**RPS17, Small ribosomal subunit protein uS17c in Oryza sativa [Q9ZST1]**

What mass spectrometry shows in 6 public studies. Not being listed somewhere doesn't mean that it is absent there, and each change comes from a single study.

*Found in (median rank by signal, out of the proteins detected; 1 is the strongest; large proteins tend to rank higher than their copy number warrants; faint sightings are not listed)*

- seedling; rank 1000 of 4200 (1 study)
- leaf; rank 1400 of 6800 (4 studies, 400 to 3700)
- shoot (Oryza sativa with Rhizoctonia solani); rank 3000 of 4300 (1 study)